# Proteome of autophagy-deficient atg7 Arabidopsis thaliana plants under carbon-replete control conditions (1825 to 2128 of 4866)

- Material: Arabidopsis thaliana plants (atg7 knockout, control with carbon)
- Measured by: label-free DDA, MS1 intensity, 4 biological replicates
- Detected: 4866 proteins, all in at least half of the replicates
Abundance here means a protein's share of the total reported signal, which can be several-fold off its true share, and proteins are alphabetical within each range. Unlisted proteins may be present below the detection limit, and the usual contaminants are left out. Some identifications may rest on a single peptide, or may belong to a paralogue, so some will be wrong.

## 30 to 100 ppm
Malonate--CoA ligase (AAE13); ABC transporter F family member 3 (ABCF3); Nuclear cap-binding protein subunit 1 (ABH1); Actin-2 (ACT2); Actin-depolymerizing factor 4 (ADF4); Protein AIG2 C (AIG2C); Aldehyde dehydrogenase family 2 member B7, mitochondrial (ALDH2B7); Alpha-amylase 3, chloroplastic (AMY3); AP-1 complex subunit mu-2 (AP1M2); Uncharacterized protein At1g02080 (At1g02080); UBA domain-containing protein (At1g04850); At1g07080/F10K1_15 (At1g07080); mRNA-decapping enzyme-like protein (At1g08370); At1g10590/F20B24_1 (At1g10590); AT1G20220.1; AT1G20225.1; Protein groES (At1g23100); At1g23130/T26J12_10 (At1g23130); AP-4 complex subunit epsilon (At1g31730); Serpin-ZX (At1g47710); ATP synthase subunit epsilon, mitochondrial (At1g51650); (thale cress) hypothetical protein (At1g53760); Small ribosomal subunit protein mS78 (rPPR3a) (At1g55890).
AP-1 complex subunit gamma-2 (At1g60070); Ribulose-phosphate 3-epimerase (At1g63290); Putative WEB family protein At1g65010, chloroplastic (At1g65010); Eukaryotic translation initiation factor 3 subunit J (At1g66070); Arginine--tRNA ligase, cytoplasmic (At1g66530); NAD(P)-binding Rossmann-fold superfamily protein (At1g66800); Signal recognition particle subunit SRP72 (At1g67680); Anthranilate phosphoribosyltransferase (At1g70570); AT1G72880 protein (At1g72880); Uncharacterized protein At2g03420 (At2g03420); DM2 domain-containing protein (At2g14880); Histone H2B.3 (At2g28720); RNA-binding glycine-rich protein D2 (At2g33410); Uncharacterized protein At2g38710 (At2g38710); Appr-1-p processing enzyme family protein (At2g40600); ATP synthase E chain (At3g01130); Diphthine--ammonia ligase (At3g04480); DUF538 family protein (At3g07470); Fes1A (At3g09350); Peroxisomal 2,4-dienoyl-CoA reductase [(3E)-enoyl-CoA-producing] (At3g12800); Small ribosomal subunit protein mS79 (rPPR3b) (At3g13160); Coatomer subunit beta'-3 (At3g15980); At3g17770 (At3g17770).
AT3G28290.1; AT3G44100.1; Uncharacterized protein At3g46280 (At3g46280); Pentatricopeptide repeat-containing protein At3g48810 (At3g48810); soluble epoxide hydrolase (At3g51000); PHAF1 protein At3g51130 (At3g51130); beta-galactosidase (At3g54440); Pentatricopeptide repeat-containing protein At3g59040 (At3g59040); Phosphoglycerate mutase family protein (At3g60440); O-MTase family 3 protein (AT3G61990.1); outer envelope protein 7.2, outer envelope protein 6 (AT3G63160.1); Ankyrin repeat family protein (At4g03470); Uncharacterized protein (At4g13180); stomatin-like protein 1 (At4g27585); (thale cress) hypothetical protein (At4g29480); Xaa-Pro dipeptidase (At4g29490); Pentatricopeptide repeat-containing protein At4g35850, mitochondrial (At4g35850); CDK5RAP1-like protein (At4g36390); Acetamidase/Formamidase family protein (At4g37550); CALCIUM SENSOR (AT4G38810.2); N-terminal acetyltransferase 50 (At5g11340); Uncharacterized protein (At5g11810); AT5G14030.1.
L-ascorbate oxidase (At5g21105); 30S ribosomal protein (At5g24490); Mevalonate kinase (At5g27450); Myosin heavy chain-like protein (At5g32590); HXXXD-type acyl-transferase family protein, BRASSINOSTEROID INACTIVATOR2 (AT5G47950.1); HAD-superfamily hydrolase, subfamily IG, 5'-nucleotidase (At5g48960); Putative 4-hydroxy-4-methyl-2-oxoglutarate aldolase 3 (At5g56260); Trafficking protein particle complex subunit (At5g58030); hexenal response 2 (AT5G63620.1); At5g64430 (At5g64430); AT5G65760.1; Beta-amylase 5 (BAM5); Branched-chain-amino-acid aminotransferase 5, chloroplastic (BCAT5); Beta-adaptin-like protein A (BETAA-AD); Protein BUNDLE SHEATH DEFECTIVE 2, chloroplastic (BSD2); Beta-D-xylosidase 1 (BXL1); Carbon catabolite repressor protein 4 homolog 1 (CCR4-1); Probable chalcone--flavanone isomerase 3 (CHI3); Clathrin light chain 2 (CLC2); 10 kDa chaperonin 1, chloroplastic (CPN10-1); Chaperonin 60 subunit beta 3, chloroplastic (CPN60B3); S-sulfo-L-cysteine synthase (O-acetyl-L-serine-dependent), chloroplastic (CS26); COP9 signalosome complex subunit 5a (CSN5A).
COP9 signalosome complex subunit 7 (CSN7); Protein CURVATURE THYLAKOID 1A, chloroplastic (CURT1A); Cytochrome B5 isoform D (CYTB5-D); Putative protease Do-like 11, mitochondrial (DEGP11); Dicarboxylate transporter 2.1, chloroplastic (DIT2-1); Protein DJ-1 homolog D (DJ1D); Phragmoplastin DRP1C (DRP1C); Dynamin-2B (DRP2B); Mannosylglycoprotein endo-beta-mannosidase (EBM); Enoyl-CoA hydratase 2, peroxisomal (ECH2); YTH domain-containing protein ECT3 (ECT3); Cytosolic enolase 3 (ENO3); Protein ESSENTIAL FOR POTEXVIRUS ACCUMULATION 1 (EXA1); Ferredoxin-3, chloroplastic (FD3); Bifunctional riboflavin kinase/FMN phosphatase (FHY); Peptidyl-prolyl cis-trans isomerase FKBP15-2 (FKBP15-2); Glucose-6-phosphate 1-dehydrogenase 1, chloroplastic (G6PD1); Indole-3-acetic acid-amido synthetase GH3.5 (GH3.5); Protein GID8 homolog (GID8); Glucuronokinase 1 (GLCAK1); Glucosamine 6-phosphate N-acetyltransferase (GNA1); (DL)-glycerol-3-phosphatase 2 (GPP2); GRR1-like protein 1 (GRH1).
Glutathione S-transferase U16 (GSTU16); Glutathione S-transferase U17 (GSTU17); Glutathione S-transferase U27 (GSTU27); Trihelix transcription factor GT-1 (GT-1); Protein HIGH ARSENIC CONTENT 1, mitochondrial (HAC1); Dehydrin HIRD11 (HIRD11); Heat shock 70 kDa protein 2 (HSP70-2); Heat shock 70 kDa protein 4 (HSP70-4); Importin subunit alpha-4 (IMPA4); Inositol-3-phosphate synthase isozyme 1 (IPS1); Leucine aminopeptidase 3, chloroplastic (LAP3); Protein LPA3 (LPA3); Methyl-CpG-binding domain-containing protein 10 (MBD10); Protein GET4 (MDC12.19); Methylesterase 10 (MES10); GrpE protein homolog 2, mitochondrial (Mge2); MICOS complex subunit MIC60, mitochondrial (MIC60); Mitochondrial pyruvate carrier 4 (MPC4); Acyl carrier protein 2, mitochondrial (MTACP2); Nucleosome assembly protein 1;3 (NAP1;3); Protein NRT1/ PTR FAMILY 8.1 (NPF8.1); DNA-directed RNA polymerases IV and V subunit 2 (NRPD2); Methionine--tRNA ligase, chloroplastic/mitochondrial (OVA1).
Proteasome activator subunit 4 (PA200); Proteasome subunit alpha type-7-A (PAD1); Pantothenate kinase 2 (PANK2); Probable plastid-lipid-associated protein 2, chloroplastic (PAP2); Pentatricopeptide repeat-containing protein At4g21065 (PCMP-H28); Pyridoxal 5'-phosphate synthase-like subunit PDX1.2 (PDX12); Cytochrome b6-f complex iron-sulfur subunit, chloroplastic (petC); Prefoldin subunit 2 (PFD2); Prefoldin subunit 6 (PFD6); Aquaporin PIP2-2 (PIP2-2); Serine/threonine protein phosphatase 2A 55 kDa regulatory subunit B alpha isoform (PP2AB1); Soluble inorganic pyrophosphatase 2 (PPA2); Protein arginine N-methyltransferase PRMT10 (PRMT10); Probable histone-arginine methyltransferase 1.4 (PRMT14); Pinoresinol reductase 2 (PRR2); Photosystem I P700 chlorophyll a apoprotein A2 (psaB); Photosystem I reaction center subunit VI-2, chloroplastic (PSAH2); Dihydropyrimidinase (PYD2); Ras-related protein RABE1a (RABE1A); Ras-related protein RABH1b (RABH1B); Ubiquitin receptor RAD23c (RAD23C); Ran-binding protein 1 homolog c (RANBP1C); Polyadenylate-binding protein RBP47A (RBP47A).
Ribokinase (RBSK); Probable galactinol--sucrose galactosyltransferase 5 (RFS5); DEAD-box ATP-dependent RNA helicase 6 (RH6); Protein ROOT HAIR DEFECTIVE 3 (RHD3); Ribonuclease III domain-containing protein RNC1, chloroplastic (RNC1); Large ribosomal subunit protein uL22c (rpl22); Large ribosomal subunit protein eL34z (RPL34A); Disease resistance RPP13-like protein 4 (RPP13L4); Reticulon-like protein B1 (RTNLB1); Stearoyl-[acyl-carrier-protein] 9-desaturase 5, chloroplastic (S-ACP-DES5); Serine carboxypeptidase-like 26 (SCPL26); Serine decarboxylase (SDC); Protein transport protein SEC23 B (SEC23B); Protein transport protein SEC24 C (SEC24C); Protein translocase subunit SECA1, chloroplastic (SECA1); Structural maintenance of chromosomes protein 1 (SMC1); Serine protease SPPA, chloroplastic (SPPA); Thiosulfate/3-mercaptopyruvate sulfurtransferase 2 (STR2); Small ubiquitin-related modifier 2 (SUMO2); Low-specificity L-threonine aldolase 1 (THA1); Temperature-induced lipocalin-1 (TIL); Transmembrane 9 superfamily member 9 (TMN9); TOM1-like protein 3 (TOL3).
Trafficking protein particle complex II-specific subunit 120 homolog (TRS120); Ubiquitin-conjugating enzyme E2 7 (UBC7); Ubiquitin carboxyl-terminal hydrolase 3 (UCH3); UDP-glycosyltransferase 76B1 (UGT76B1); UDP-glycosyltransferase 87A2 (UGT87A2); Uridine kinase-like protein 4 (UKL4); Probable uridine nucleosidase 2 (URH2); UDP-sugar pyrophosphorylase (USP); V-type proton ATPase subunit F (VHA-F); V-type proton ATPase subunit G2 (VHA-G2); Vacuolar protein sorting-associated protein 32 homolog 2 (VPS32.2); Xyloglucan endotransglucosylase/hydrolase protein 24 (XTH24).

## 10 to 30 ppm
Butanoate--CoA ligase AAE1 (AAE1); ADP,ATP carrier protein 2, chloroplastic (AATP2); Aldo-keto reductase family 4 member C10 (AKR4C10); Allene oxide cyclase 2, chloroplastic (AOC2); Adenylyl-sulfate kinase 1, chloroplastic (APK1); BSD domain-containing protein (At1g03350); 1-aminocyclopropane-1-carboxylate oxidase homolog 3 (At1g06650); 2-oxoadipate dioxygenase/decarboxylase, chloroplastic (At1g07040); (thale cress) hypothetical protein (At1g09740).
S1 domain-containing RBP (At1g12800); Uncharacterized protein At1g21065 (At1g21065); Small ribosomal subunit protein mS23 (At1g26750); (thale cress) hypothetical protein (At1g27090); COUMARIN SYNTHASE (At1g28680); Bud siteselection protein 13 (AT1G31870.1); Probable histone H2A.1 (At1g51060); S-adenosyl-L-methionine-dependent methyltransferases superfamily protein (At1g55450); Peptidase C15, pyroglutamyl peptidase I-like protein (At1g56700).
Uncharacterized protein (At1g69250); Carboxyvinyl-carboxyphosphonate phosphorylmutase, chloroplastic (At1g77060); Riboflavin synthase (At2g20690); Translocon-associated protein subunit alpha (At2g21160); Probable transcriptional regulatory protein At2g25830 (At2g25830); peptidylprolyl isomerase (At2g30695); Tyrosine--tRNA ligase 1, cytoplasmic (At2g33840); Expressed protein (At2g33845); Radical SAM superfamily protein (At2g39670).
Dihydroorotate dehydrogenase (DUF3598) (At2g44760); Desiccation-related protein At2g46140 (At2g46140); At2g46540/F11C10.23 (At2g46540); NADPH-dependent aldehyde reductase-like protein, chloroplastic (At3g03980); Ribosomal protein S5/Elongation factor G/III/V family protein (AT3G12915.1); (thale cress) hypothetical protein (At3g15290); Uncharacterized protein At3g19990 (At3g19990); Leucine-rich repeat-containing N-terminal plant-type domain-containing protein (At3g20820); S1 RNA-binding ribosomal protein 1 (AT3G23700.1).
Nicalin (At3g44330); Glycosyl hydrolase family protein (At3g47000); Alpha/beta-Hydrolases superfamily protein (At3g47560); DEFICIENT IN CUTIN FERULATE (AT3G48720.1); At4g01897 (At4g01897); Coatomer subunit zeta-3 (At4g08520); Cyclic phosphodiesterase (At4g18930); (thale cress) hypothetical protein (At5g14710); Homoserine dehydrogenase (At5g21060).
Uncharacterized protein At5g24690 (At5g24690); Glucan endo-1,3-beta-glucosidase 10 (At5g42100); (thale cress) hypothetical protein (At5g44730); Signal recognition particle subunit SRP68 (At5g61970); HXXXD-type acyl-transferase family protein (At5g67150); NEDD8-activating enzyme E1 regulatory subunit AXR1 (AXR1); Protein BOLA4, chloroplastic/mitochondrial (BOLA4); 3-hydroxyisobutyryl-CoA hydrolase 1 (CHY1); Protein CHLORORESPIRATORY REDUCTION 41, chloroplastic (CRR41).
Calreticulin-3 (CRT3); Peptidyl-prolyl cis-trans isomerase CYP37, chloroplastic (CYP37); Cytochrome P450 83B1 (CYP83B1); Dirigent protein 6 (DIR6); DNA damage-repair/toleration protein DRT102 (DRT102); Berberine bridge enzyme-like 22 (FAD-OXR); Ferredoxin-thioredoxin reductase subunit A2, chloroplastic (FTRA2); AP-1 complex subunit gamma-1 (GAMMA-ADR); Glycerol-3-phosphate acyltransferase 9 (GPAT9).
Glutaredoxin-C4 (GRXC4); Tetrapyrrole-binding protein, chloroplastic (GUN4); Protein HLB1 (HLB1); Large ribosomal subunit protein uL14mz (HLP); Homocysteine S-methyltransferase 2 (HMT-2); Non-canonical heme oxygenase HOZ, chloroplastic (HOZ); DExH-box ATP-dependent RNA helicase DExH15 chloroplastic (ISE2); Stress-induced protein KIN2 (KIN2); Lectin-domain containing receptor kinase VI.4 (LECRK64).
Methylesterase 1 (MES1); Methylesterase 3 (MES3); Adrenodoxin-like protein 1, mitochondrial (MFDX1); Mitochondrial Rho GTPase 1 (MIRO1); Cytochrome b (MT-CYB); Cytosolic Fe-S cluster assembly factor NBP35 (NBP35); Nudix hydrolase 7 (NUDT7); Phytanoyl-CoA dioxygenase (PAHX); Probable polyamine oxidase 5 (PAO5).
Probable plastid-lipid-associated protein 10, chloroplastic (PAP10); Probable plastid-lipid-associated protein 8, chloroplastic (PAP8); Peroxidase 71 (PER71); Phytochrome A (PHYA); Pyridoxine/pyridoxamine 5'-phosphate oxidase 1, chloroplastic (PPOX1); Profilin-3 (PRF3); Peptide chain release factor PrfB1, chloroplastic (PRFB1); Ribose-phosphate pyrophosphokinase 1, chloroplastic (PRS1); Peroxiredoxin-2C (PRXIIC).
Photosystem I reaction center subunit psaK, chloroplastic (PSAK); Phosphatidylinositol 3,4,5-trisphosphate 3-phosphatase and protein-tyrosine-phosphatase PTEN2A (PTEN2A); Uridylate kinase PUMPKIN, chloroplastic (PUMPKIN); Small ribosomal subunit protein RACK1x (RACK1C); Trifunctional UDP-glucose 4,6-dehydratase/UDP-4-keto-6-deoxy-D-glucose 3,5-epimerase/UDP-4-keto-L-rhamnose-reductase RHM3 (RHM3); Large ribosomal subunit protein eL20z (RPL18A1); 26S proteasome non-ATPase regulatory subunit 3 homolog B (RPN3B); Probable phosphoinositide phosphatase SAC9 (SAC9); Probable inactive shikimate kinase like 1, chloroplastic (SKL1).
SEC1 family transport protein SLY1 (SLY1); Cytosolic sulfotransferase 12 (SOT12); Threonine synthase 2, chloroplastic (TS2); UDP-glycosyltransferase 71C5 (UGT71C5); UDP-glycosyltransferase 73B1 (UGT73B1); UDP-glycosyltransferase 76C5 (UGT76C5); UDP-glucuronic acid decarboxylase 5 (UXS5); Probable E3 ubiquitin-protein ligase WAVH2 (WAVH2); VAMP-like protein YKT61 (YKT61).